Escherichia coli Cation efflux system protein CusF (cusF)

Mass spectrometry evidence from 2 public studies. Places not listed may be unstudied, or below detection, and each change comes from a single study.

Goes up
- strain LY177 vs strain BW25113, both in glucose — Escherichia coli cells grown in M9 minimal medium — 2.3× (n=3)

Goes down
- fur ryhB double deletion vs wild type, aerobic growth — uropathogenic Escherichia coli CFT073 cells grown in MOPS glucose minimal medium — 28× (n=3)
- aerobic vs anaerobic growth, wild type — uropathogenic Escherichia coli CFT073 cells grown in MOPS glucose minimal medium — 49× (n=3)
- aerobic vs anaerobic growth, wild type — Escherichia coli K-12 MG1655 cells grown in MOPS glucose minimal medium — 63× (n=3)
- argR deletion vs wild type, both in glucose plus L-arginine — Escherichia coli BW25113 cells grown in M9 minimal medium — 2.4× (n=3)
- glucose plus casamino acids vs glucose only, wild type — Escherichia coli BW25113 cells grown in M9 minimal medium — quantified only in WT glucose (n=3)
- glucose plus L-arginine vs glucose only, argR deletion — Escherichia coli BW25113 cells grown in M9 minimal medium — 3.8× (n=3)
- glucose plus casamino acids vs glucose only, argR deletion — Escherichia coli BW25113 cells grown in M9 minimal medium — quantified only in argR glucose (n=3)
- glucose plus casamino acids vs glucose only, strain LY177 — Escherichia coli cells grown in M9 minimal medium — quantified only in LY177 glucose (n=3)